TG 14:1_18:1_18:1

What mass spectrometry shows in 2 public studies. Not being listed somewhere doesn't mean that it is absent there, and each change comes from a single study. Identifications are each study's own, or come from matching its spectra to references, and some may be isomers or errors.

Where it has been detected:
  blood plasma (Homo sapiens)  1 study
  heart (Mus musculus)  1 study
  blood plasma (Mus musculus)  1 study

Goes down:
  swim training (4 weeks) vs non-swimming, in blood plasma of adult male FVB/N mice: 1.8× (n=6)